Lipid profile of freeze-dried iceberg lettuce (Lactuca sativa), positive-ion reversed-phase LC-MS

Iceberg lettuce leaves from a grocery store were rinsed, chopped, freeze-dried and ground, and lipids were profiled by reversed-phase LC with quadrupole time-of-flight mass spectrometry in positive ion mode. Iceberg heads consist largely of pale, tightly packed inner leaves.

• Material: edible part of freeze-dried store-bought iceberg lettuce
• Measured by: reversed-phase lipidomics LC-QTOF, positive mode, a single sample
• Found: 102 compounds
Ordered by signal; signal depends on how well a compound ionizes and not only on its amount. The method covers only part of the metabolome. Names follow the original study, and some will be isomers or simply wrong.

PC 34:2; PC 36:4; PE 18:2_18:2; PE 34:2; PC 36:3; PC 36:2; DG 34:2; PI 34:2; PC 35:2; DG 36:4; PC 38:2; PC 18:0_18:3; PE 36:4; PC 40:4; PE 36:2; DG 36:3; DG 18:0_18:0; PC 40:2; HexCer 18:1;O3/24:0;O; PC 33:2; HexCer 18:1;O3/23:0;O.
PC 38:6; PI 32:0; PE 18:2_22:0; DGDG 18:0_18:3; PE 36:3; PC 36:1; PC 38:4; PC 32:2; DG 36:2; DGDG 18:0_18:2; TG 54:8; TG 18:0_18:0_18:0; TG 50:1; DGDG 18:1_18:3; HexCer 18:1;O3/22:0;O; HexCer 18:1;O3/25:0;O; PE 18:2_24:0; PE 18:2_20:0; PS 38:2; PC 39:2; PC 38:3.
DG 16:0_18:0; MGDG 16:0_18:2; TG 52:0; MGDG 18:1_18:1; PI 36:2; DG 18:0_18:2; PE 18:0_18:3; DG 18:2_20:0; PE 36:5; Cer 18:1;O3/24:0; PE 35:2; PC 40:3; PI 34:3; PG 16:0_18:1; PC 18:2_24:0; PI 36:4; PE 18:2_23:0; PC 35:3; TG 52:1; Cer 18:2;O2/16:1; AcylGlcADG 18:2_16:0_18:2.
TG 49:1; TG 48:1; PC 35:4; AcylGlcADG 52:5; AcylGlcADG 16:0_16:0_18:2; CAR 14:2; PC 32:0; DGDG 18:2_24:0; GlcADG 16:0_18:2; PS 38:3; SM 40:2;O2; TG 24:0; PS 40:2; CAR 10:1; TG 53:0; Cer 18:0;O3/24:0; TG 46:1; DG 18:2_22:0; PE 14:0_18:2; PE 15:0_18:2; TG 28:0.
LPC 18:0; PC O-44:2; DG 36:1; PC 33:1; TG 56:0; TG 51:2; TG 49:2; CAR 10:0; CAR 14:1; CAR 12:1; PC 34:0; LPC 20:0; PC 35:1; SM 38:2;O2; PS 36:3; TG 44:1; LPC 20:3; SM 36:2;O2.

Phosphatidylcholines 34:2 and 36:4 and phosphatidylethanolamines with linoleic chains lead the list. Galactolipids rank low here, which may reflect the pale, chloroplast-poor leaves, though these lipids also ionize less readily in positive mode.